== Mus musculus Tsnax – Translin-associated protein X [Q9QZE7] (entries 1 to 167 of 335) ==

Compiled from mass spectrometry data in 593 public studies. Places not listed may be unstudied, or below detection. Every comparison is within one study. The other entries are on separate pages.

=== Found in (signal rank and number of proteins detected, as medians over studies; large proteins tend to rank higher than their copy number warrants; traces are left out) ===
- blood myeloid cells; #300 of 6000 (1 study)
- spermatogonia; #600 of 5900 (2 studies, 400 to 800)
- Hoxb8 progenitor cells; #620 of 4800 (1 study)
- round spermatids; #740 of 6100 (2 studies, 510 to 960)
- immortalized macrophages; #620 of 3400 (2 studies, 510 to 720)
- cortical neurons (Mus musculus with West Nile virus); #760 of 4800 (1 study)
- B16 cells; #870 of 5600 (1 study)
- reprogrammed hepatocytes; #720 of 3800 (1 study)
- ovary; #1000 of 6900 (2 studies, 230 to 1800)
- neural retina; #1000 of 6200 (2 studies, 880 to 1200)
- midbrain; #940 of 5100 (1 study)
- lung fibroblasts; #1100 of 7100 (1 study)
- cortical cultures; #870 of 4200 (1 study)
- peripheral nerve; #740 of 2900 (1 study)
- spermatocytes; #1100 of 7000 (1 study)
- bone marrow inflammatory monocytes; #1100 of 6700 (1 study)
- NSC-34 cells; #1100 of 6300 (1 study)
- CD4+ T cells; #1100 of 6100 (9 studies, middle half 1100 to 1200)
- retina; #850 of 3800 (14 studies, middle half 750 to 950)
- preCFU-E bone marrow progenitors; #930 of 4400 (1 study)
- B cells; #1100 of 6000 (3 studies, 1100 to 1600)
- somites; #1200 of 7500 (1 study)
- cortical cultures (Mus musculus with Human alphaherpesvirus 1); #920 of 4100 (1 study)
- spleen T cells; #840 of 3300 (1 study)
- lens fiber cells; #700 of 2300 (1 study)
- primary neurons; #1400 of 9200 (1 study)
- dentate gyrus granule cell layer; #900 of 3700 (1 study)
- peritoneal mast cells; #1000 of 4700 (1 study)
- rod photoreceptors; #490 of 1100 (1 study)
- anterior presomitic mesoderm; #1300 of 7500 (1 study)
- Neuro-2a cells; #1300 of 6900 (3 studies, 1100 to 2400)
- ML-1 cells; #1300 of 7000 (1 study)
- testis; #1100 of 5500 (8 studies, middle half 920 to 1300)
- spleen B cells; #1200 of 5900 (2 studies, 1100 to 1300)
- immortalized bone marrow-derived macrophages; #1100 of 5100 (3 studies, 1100 to 1700)
- Th2 cells; #1300 of 7200 (2 studies, 1100 to 1600)
- Ba/F3 cells; #1200 of 4900 (3 studies, 1100 to 1400)
- activated T cells; #790 of 2300 (1 study)
- late 1-cell embryo; #1200 of 5200 (2 studies, 1100 to 1300)
- MutuDC cells; #1300 of 6400 (1 study)
- posterior presomitic mesoderm; #1400 of 7400 (1 study)
- lymph node T cells; #1400 of 7000 (1 study)
- thymus; #1500 of 7800 (3 studies, 990 to 1700)
- embryonic cerebral cortex; #1300 of 6200 (2 studies, 300 to 2400)
- neuroblastoma tumor; #1600 of 8200 (2 studies, 1200 to 2000)
- blood progenitor cells; #1600 of 8300 (1 study)
- preMegE bone marrow progenitors; #1100 of 4200 (1 study)
- brainstem; #1200 of 5000 (2 studies, 1100 to 1400)
- MII oocytes; #1300 of 5200 (3 studies, 1200 to 1300)
- late 2-cell embryo; #1300 of 5200 (2 studies, 1100 to 1400)
- oocytes and preimplantation embryos; #900 of 2600 (1 study)
- marginal zone B cells; #1200 of 4900 (1 study)
- splenic marginal zone B cells; #1200 of 4900 (1 study)
- embryo head; #1500 of 7400 (1 study)
- CD8+ T cells; #1400 of 6600 (13 studies, middle half 1000 to 1700)
- visceral adipose tissue; #1400 of 6300 (2 studies, 1000 to 1800)
- LLC cells; #1300 of 5500 (1 study)
- reticulocytes; #810 of 2000 (1 study)
- Hoxb8-derived macrophages; #1300 of 5100 (2 studies, 1100 to 1500)
- lung adenocarcinoma cells; #1400 of 5500 (1 study)
- retinal progenitor cells; #1300 of 4700 (1 study)
- B16-F10 cells; #1600 of 7400 (1 study)
- activated B cells; #1600 of 7800 (2 studies, 1300 to 2000)
- T cells; #1500 of 6100 (3 studies, 1200 to 2300)
- NCU10K cells; #1100 of 3600 (1 study)
- natural killer cells; #1300 of 4600 (2 studies, 1100 to 1500)
- hematopoietic progenitor cells; #1600 of 6600 (1 study)
- activated splenocytes; #1400 of 5000 (1 study)
- microglia; #1500 of 6000 (9 studies, middle half 1200 to 1700)
- naive CD4+ T cells; #1200 of 3800 (3 studies, 1000 to 1300)
- lens; #1100 of 3100 (2 studies, 910 to 1300)
- N9 microglia; #1600 of 6300 (1 study)
- subcutaneous adipose tissue; #1500 of 6200 (2 studies, 1000 to 2100)
- hematopoietic stem cells; #780 of 1500 (3 studies, 650 to 5700)
- hypothalamus; #1400 of 5000 (8 studies, middle half 1100 to 1700)
- LM3 cells; #1500 of 5800 (1 study)
- cone photoreceptors; #670 of 1100 (1 study)
- C2C12 myoblasts; #840 of 1700 (1 study)
- naive CD8+ T cells; #1400 of 4700 (2 studies, 1100 to 1700)
- pericytes; #1400 of 5000 (1 study)
- forepaw; #1200 of 3500 (1 study)
- BV-2 cells; #1600 of 6000 (5 studies, 1200 to 1900)
- IMG microglial cells; #1800 of 7700 (2 studies, 1800 to 1900)
- 8-cell embryo; #1300 of 3900 (2 studies, 1200 to 1400)
- peritoneal exudate cells; #1400 of 4700 (1 study)
- thalamus; #2000 of 8800 (1 study)
- back skin; #1300 of 3600 (1 study)
- cortico-hippocampal neurons; #1300 of 3800 (1 study)
- astrocytes; #1800 of 6800 (2 studies, 1300 to 2200)
- tenocytes; #1700 of 6200 (1 study)
- neural stem cells; #1400 of 4000 (3 studies, 1200 to 2200)
- neocortex; #1600 of 5100 (1 study)
- morula; #1400 of 4300 (2 studies)
- head; #1700 of 5800 (1 study)
- spinal cord macrophages; #2000 of 8400 (1 study)
- cortical astrocytes; #1800 of 6500 (1 study)
- 4-cell embryo; #1300 of 3600 (2 studies, 1300 to 1400)
- flexor digitorum brevis muscle; #920 of 1700 (1 study)
- glomeruli; #2200 of 9700 (1 study)
- brain endothelial cells; #1700 of 5500 (3 studies, 1400 to 2100)
- primary myoblasts; #1800 of 6000 (1 study)
- mini-oocytes; #1800 of 6000 (1 study)
- calvarial osteoblasts; #1600 of 4800 (1 study)
- iKras PDAC cells; #1600 of 5100 (1 study)
- peritoneal macrophages; #1900 of 6800 (1 study)
- cultured microglia; #1900 of 7000 (1 study)
- nucleus accumbens; #1700 of 5400 (1 study)
- kidney glomerulus; #2200 of 8800 (1 study)
- small cell lung cancer cells; #1800 of 5700 (1 study)
- sciatic nerve; #1700 of 5500 (6 studies, 990 to 1800)
- cerebellum; #1600 of 4500 (8 studies, middle half 1000 to 1800)
- epididymal white adipose tissue; #1600 of 4800 (5 studies, 820 to 2600)
- T-cell blasts; #1500 of 4100 (1 study)
- inhibitory forebrain neurons; #1400 of 3800 (1 study)
- bone marrow-derived macrophages; #1800 of 5600 (10 studies, middle half 1600 to 2200)
- BMA3.1A7 cells; #1800 of 5500 (1 study)
- Hepa 1-6 cells; #1900 of 6100 (2 studies, 1600 to 2100)
- cortical neurons; #1800 of 5800 (6 studies, 640 to 2600)
- bone marrow monocytes; #1500 of 4100 (1 study)
- paw skin; #2000 of 6900 (2 studies, 1900 to 2100)
- γδT17 cells; #1900 of 6100 (1 study)
- neural progenitor cells; #1600 of 4600 (2 studies, 1100 to 2200)
- thoracic aorta; #2200 of 7900 (1 study)
- suprachiasmatic nucleus; #940 of 1500 (1 study)
- spleen; #2000 of 6600 (11 studies, middle half 1300 to 2100)
- spinal cord stem cell cultures; #1700 of 4900 (1 study)
- splenic red pulp macrophages; #2000 of 6400 (1 study)
- blastocyst; #1700 of 4400 (3 studies, 1500 to 2200)
- bEnd.3 cells; #1800 of 5300 (2 studies, 1000 to 2600)
- Th17 cells; #1700 of 4600 (2 studies, 1400 to 2000)
- forebrain excitatory neurons; #1700 of 4700 (1 study)
- MIN6 cells; #1900 of 5600 (2 studies, 980 to 2900)
- cultured hippocampal neurons; #1700 of 4400 (1 study)
- brain; #1900 of 5300 (39 studies, middle half 1600 to 2400)
- embryonic fibroblasts; #1900 of 5300 (24 studies, middle half 1600 to 2400)
- pancreas; #2200 of 7400 (2 studies, 2200 to 2300)
- gonadal adipose tissue; #2100 of 6400 (1 study)
- embryo; #1900 of 5400 (2 studies, 1800 to 2100)
- large intestine; #2200 of 7300 (1 study)
- pluripotent stem cells; #2200 of 7000 (1 study)
- pancreatic epithelial cells; #1900 of 5400 (1 study)
- quadriceps muscle; #1700 of 4200 (2 studies, 1300 to 2100)
- leukemia stem cells; #2000 of 6100 (2 studies, 1700 to 2400)
- bone marrow; #2100 of 6200 (3 studies, 660 to 2300)
- cortex; #1700 of 4200 (3 studies, 1300 to 1900)
- lung tumor; #1900 of 5000 (2 studies, 960 to 2800)
- pancreatic cancer organoids; #1900 of 5100 (1 study)
- AML cells; #2000 of 5600 (1 study)
- spinal cord neural stem cells; #2000 of 5400 (1 study)
- bone marrow-derived dendritic cells; #1500 of 3200 (1 study)
- oocytes; #1600 of 3600 (4 studies, 1300 to 2300)
- lung; #2200 of 6300 (15 studies, middle half 1900 to 2600)
- preosteoclasts; #2100 of 5600 (1 study)
- jejunum; #2100 of 5400 (3 studies, 1100 to 2500)
- AML12 cells; #1800 of 4100 (3 studies, 1500 to 2200)
- cytotoxic T cells; #2300 of 6600 (5 studies, 1800 to 2400)
- E0771 cells; #2200 of 6000 (1 study)
- bone marrow neutrophils; #1800 of 4200 (1 study)
- bone marrow pro/pre-B cells; #1800 of 4200 (1 study)
- cortical GFP-negative cells; #1800 of 3900 (2 studies)
- gastruloids; #2000 of 5000 (1 study)
- muscle stem cells; #2200 of 5900 (2 studies, 2000 to 2400)
- prefrontal cortex; #2100 of 5600 (4 studies, 1600 to 2400)
- C2C12 myotubes; #1800 of 3700 (4 studies, 840 to 3600)
- mammary tumor cells; #1500 of 2800 (2 studies, 1200 to 1800)
- monocytic MDSCs; #1300 of 1900 (1 study)
- muscle; #1700 of 3500 (2 studies, 1500 to 2000)